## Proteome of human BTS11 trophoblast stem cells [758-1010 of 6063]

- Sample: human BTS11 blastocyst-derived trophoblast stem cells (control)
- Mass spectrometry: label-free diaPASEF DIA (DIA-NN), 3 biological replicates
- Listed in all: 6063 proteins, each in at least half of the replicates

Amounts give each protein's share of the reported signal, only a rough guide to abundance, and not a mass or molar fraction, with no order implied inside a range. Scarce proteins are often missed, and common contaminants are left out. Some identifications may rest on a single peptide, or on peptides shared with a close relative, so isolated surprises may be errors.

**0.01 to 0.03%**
- ABCF1
- ABCF2
- ACADM
- ACO2
- ACSL1
- ACSL3
- ADSL
- AIMP2
- AKAP12
- ANPEP
- ANXA13/ANXA11
- AP1B1
- AP2A1
- ARCN1
- ARF6
- ARL1
- ARL8A/ARL8B
- ARL8B
- ARPC1B
- ARRB1
- ASNS
- ATP2A1/ATP2A2
- ATP5MJ
- ATP5MK
- ATP6V1B2
- ATP6V1C1/ATP6V1C2
- ATP6V1G1
- BAG2
- BCAT2
- BZW2
- CALM1/CALM2/CALM3
- CAND1
- CAPN1
- CAPN2
- CARM1
- CCDC124
- CCDC6
- CGB3/CGB7/CGB1/…
- CHCHD3
- CHORDC1
- CMPK1
- COLEC12
- COLGALT1
- CORO1B
- CORO1C
- COX5A
- CPNE1
- CPNE3
- CRKL
- CSDE1
- CTNND1
- CYB5R1
- DCXR
- DDX19A/DDX19B
- DIABLO
- DLD
- DNM2/DNM1
- DPYSL2
- DUT
- DYNC1I2
- ECHS1
- EHD1
- EIF2S2
- EIF3D
- EIF3G
- EIF3L
- EIF4G3/EIF4G1
- EIF5
- EIF5B
- ELOC
- ENAH
- ENPEP
- ENSA/ARPP19
- EPCAM
- ERG28
- FADS2
- FDXR
- FXR1/FXR2/FMR1
- GFPT2/GFPT1
- GLDC
- GM2A
- GMPS
- GNAI2/GNAI3/GNAI1
- GNB2
- GRSF1
- GSPT1
- GSS
- HARS1
- HDGF
- HDLBP
- HM13
- HMGB2
- HNRNPA0
- HNRNPH2
- HSD17B4
- HSD3B1/HSD3B2
- IDH2
- IDH3A
- IGF2BP3/IGF2BP1/IGF2BP2
- IMMT
- JPT2
- KHDRBS3/KHDRBS1/KHDRBS2
- LASP1
- LBR
- LRPAP1
- LUC7L2
- MAGEB2/MAGEB4/MAGEC2/…
- MAGOH/MAGOHB
- MAP2K1
- MAPK1
- MAPK3/MAPK1
- MAT2A
- MCM6
- ME1
- MMP14
- MOGS
- MRTO4
- MT-CO1
- MTAP
- MTCH2
- MYDGF
- MYO1C
- MYO1D
- NAA10/NAA11
- NAA15
- NAGK
- NDUFA4
- NEDD8
- NIPSNAP1
- NOLC1
- NPC2
- NRAS/HRAS/KRAS
- NSFL1C
- PAFAH1B1
- PAFAH1B3
- PAGE4
- PAK2
- PAK3/PAK1/PAK2
- PARP1
- PCNP
- PDAP1
- PDCD10
- PDCD6IP
- PDHA1
- PDHB
- PDXDC1
- PEG3
- PFDN6
- PFKL/PFKP
- PGAM5
- PGLS
- PGM3
- PGP
- PIR
- PITPNB/PITPNA
- PKP2
- PLEC
- PLIN3
- PLS1
- PNP
- PPIL1
- PRDX4
- PRKAR1A/PRKAR1B
- PRMT1/PRMT8
- PRMT5
- PSIP1/HDGF/HDGFL2/…
- PSMA2
- PSMB5
- PSMC6
- PSMD12
- PSMD2
- PSMD4
- PSMD6
- PSMD7
- PSME3
- PSPC1
- PTGR1
- PYCR1
- PYGL/PYGB/PYGM
- RAB1B
- RAB31/RAB22A
- RAB8A
- RALA/RALB
- RBM3
- RBM39
- REXO2
- RNPEP
- RPA2
- RPL39/RPL39P5
- RPS24
- RRBP1
- RRM2B
- RTN3
- RTRAF
- S100A10
- SAP18
- SEC23B
- SEC31A
- SEPTIN11
- SEPTIN2
- SEPTIN6/SEPTIN8/SEPTIN11
- SERPINB9
- SF1
- SF3B1
- SF3B3
- SGTA
- SHTN1
- SLC16A1
- SLC25A13
- SLC30A7
- SNRNP200
- SNRPA
- SNRPA1
- SNRPB2/SNRPA
- SNRPD1
- SNX3
- SNX6
- SOD1
- SPCS3
- SPTAN1
- SRP14
- SRSF6
- SSR4
- STARD10
- STOML2
- SUGT1
- SUMO1
- SYNCRIP
- SYNGR2
- TARDBP
- TARS3/TARS1
- TFAM
- THRAP3
- THUMPD1
- TIA1/TIAL1
- TIMM13
- TMED5
- TMEM33
- TMPO
- TMT1A
- TOP1/TOP1MT
- TPD52
- TUT4
- U2AF2
- UBE2M
- UCHL3
- USP5
- VDAC3
- VPS29
- VPS4B/FIGNL1/VPS4A
- YAP1
- ZMPSTE24
- ZYX